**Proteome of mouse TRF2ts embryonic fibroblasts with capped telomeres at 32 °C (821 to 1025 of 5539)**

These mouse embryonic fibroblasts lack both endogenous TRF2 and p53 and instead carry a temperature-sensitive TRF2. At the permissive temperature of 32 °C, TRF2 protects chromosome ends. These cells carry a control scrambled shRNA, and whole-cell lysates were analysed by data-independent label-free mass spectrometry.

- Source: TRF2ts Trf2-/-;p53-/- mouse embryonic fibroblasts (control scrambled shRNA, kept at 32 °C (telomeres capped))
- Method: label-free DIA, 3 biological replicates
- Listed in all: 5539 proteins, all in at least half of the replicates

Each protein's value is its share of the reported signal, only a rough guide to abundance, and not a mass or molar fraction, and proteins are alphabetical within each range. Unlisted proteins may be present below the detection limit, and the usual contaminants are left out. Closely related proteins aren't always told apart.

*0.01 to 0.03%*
Aacs [Q9D2R0]; Abcf1 [Q6P542]; Acaa2 [Q8BWT1]; Acat1 [Q8QZT1]; Acat2 [Q8CAY6]; Actr10 [Q9QZB7]; Adh5 [P28474]; Aimp2 [Q8R010]; Aldh9a1 [Q9JLJ2]; Anp32b [Q9EST5]; Anxa4 [P97429]; Anxa6 [P14824]; Anxa7 [Q07076]; Arglu1 [Q3UL36]; Arhgef2 [Q60875]; Arl3 [Q9WUL7]; Arl8b [Q9CQW2]; Arpc1b [Q9WV32]; Atp5if1 [O35143]; Atp6v1a [P50516]; Atxn10 [P28658]; Bop1 [P97452]; Btf3l4 [Q9CQH7]; Bzw1 [Q9CQC6]; C1qbp [O35658].
Capn2 [O08529]; Cars1 [Q9ER72]; Ccdc124 [Q9D8X2]; Ccna2 [P51943]; Cdc5l [Q6A068]; Chchd3 [Q9CRB9]; Chd4 [Q6PDQ2]; Chlsn [Q9CXL3]; Chmp1a [Q921W0]; Chtop [Q9CY57]; Ckap5 [A2AGT5]; Cks2 [P56390]; Cnpy2 [Q9QXT0]; Coil [Q5SU73]; Col1a2 [Q01149]; Col4a2 [P08122]; Cops3 [O88543]; Cox5a [P12787]; Cpsf7 [Q8BTV2]; Crkl [P47941]; Csnk2b [P67871]; Cyb5a [P56395]; Dars1 [Q922B2]; Dclk1 [Q9JLM8]; Ddah1 [Q9CWS0].
Ddx1 [Q91VR5]; Ddx27 [Q921N6]; Ddx56 [Q9D0R4]; Dhfr [P00375]; Dld [O08749]; Dlst [Q9D2G2]; Dnm1l [Q8K1M6]; Dpp3 [Q99KK7]; Dync1h1 [Q9JHU4]; Dynll1/Dynll2 [P63168]; Ebna1bp2 [Q9D903]; Eif1ax [Q8BMJ3]; Eif2s1 [Q6ZWX6]; Eloc [P83940]; Elp4 [Q9ER73]; Emd [O08579]; Epb41l3 [Q9WV92]; Epha2 [Q03145]; Erp44 [Q9D1Q6]; Ewsr1 [Q61545]; Farsb [Q9WUA2]; Fhl1 [P97447]; Fn1 [P11276]; Fxr1 [Q61584]; Galk1 [Q9R0N0].
Gcn1 [E9PVA8]; Gfm1 [Q8K0D5]; Gnai2 [P08752]; Gnb1 [P62874]; Gng12 [Q9DAS9]; Gng5 [Q80SZ7]; Gpi [P06745]; Gspt1 [Q8R050]; Gtpbp4 [Q99ME9]; Hadhb [Q99JY0]; Heatr3 [Q8BQM4]; Hnrnph2 [P70333]; Huwe1 [Q7TMY8]; Itga3 [Q62470]; Kpna3 [O35344]; Lactb2 [Q99KR3]; Lpp [Q8BFW7]; Luc7l3 [Q5SUF2]; Map4 [P27546]; Mbnl3 [Q8R003]; Mccc2 [Q3ULD5]; Mcm6 [P97311]; Mcm7 [Q61881]; Mns1 [Q61884]; Mrps17 [Q9CQE3].
Mrto4 [Q9D0I8]; Mthfd1l [Q3V3R1]; Myo1c [Q9WTI7]; Naa15 [Q80UM3]; Nans [Q99J77]; Niban2 [Q8R1F1]; Noc3l [Q8VI84]; Nop10 [Q9CQS2]; Nsa2 [Q9CR47]; Nsun2 [Q1HFZ0]; Nudt21 [Q9CQF3]; Nup50 [Q9JIH2]; Nup93 [Q8BJ71]; Nutf2 [P61971]; Osbp [Q3B7Z2]; Otud4 [B2RRE7]; P4ha1 [Q60715]; Pakap [O54931]; Pdcd11 [Q6NS46]; Pdha1 [P35486]; Pdia4 [P08003]; Pdlim5 [Q8CI51]; Pds5b [Q4VA53]; Pgp [Q8CHP8]; Pin4 [Q9CWW6].
Pla2g4a [P47713]; Plin3 [Q9DBG5]; Pls3 [Q99K51]; Polr2e [Q80UW8]; Ppil1 [Q9D0W5]; Ppp1r12a [Q9DBR7]; Ppp1r18 [Q8BQ30]; Pqbp1 [Q91VJ5]; Prkra [Q9WTX2]; Prmt5 [Q8CIG8]; Prpf8 [Q99PV0]; Psip1 [Q99JF8]; Psmb1 [O09061]; Psmd7 [P26516]; Psme3 [P61290]; Ptbp2 [Q91Z31]; Ptgs2 [Q05769]; Pycr3 [Q9DCC4]; Pym1 [Q8CHP5]; Qser1 [A0A338P6K9]; Rab2a [P53994]; Rab5c [P35278]; Rab6a [P35279]; Racgap1 [Q9WVM1]; Rap1b [Q99JI6].
Rbms1 [Q91W59]; Rbpj [P31266]; Rcn2 [Q8BP92]; Rdx [P26043]; Rpa2 [Q62193]; Rpusd2 [Q149F1]; Rrp1 [P56183]; Rrp12 [Q6P5B0]; Sae1 [Q9R1T2]; Safb [D3YXK2]; Sdha [Q8K2B3]; Sec22b [O08547]; Sec61b [Q9CQS8]; Septin2 [P42208]; Serf2 [P84102]; Serpinb6 [Q60854]; Sf3b6 [P59708]; Sfr1 [Q8BP27]; Sgpl1 [Q8R0X7]; Sh3bp1 [P55194]; Sh3gl1 [Q62419]; Slc25a11 [Q9CR62]; Smu1 [Q3UKJ7]; Snrpa1 [P57784]; Snrpb2 [Q9CQI7].
Snx12 [O70493]; Sri [Q6P069]; Sucla2 [Q9Z2I9]; Sugt1 [Q9CX34]; Tamm41 [Q3TUH1]; Tcerg1 [Q8CGF7]; Tcof1 [O08784]; Terf2 [O35144]; Tex264 [E9Q137]; Timm13 [P62075]; Tma16 [Q9CR02]; Top1 [Q04750]; Tra2a [Q6PFR5]; Trip12 [G5E870]; Ttn [A2ASS6]; Ubap2 [Q91VX2]; Ubap2l [Q80X50]; Ube2k [P61087]; Ubl5 [Q9EPV8]; Ublcp1 [Q8BGR9]; Uchl3 [Q9JKB1]; Umps [P13439]; Uso1 [Q9Z1Z0]; Usp10 [P52479]; Vbp1 [P61759].
Vps26a [P40336]; Wbp11 [Q923D5]; Wdr74 [Q8VCG3]; Xpo1 [Q6P5F9]; Zc3h15 [Q3TIV5].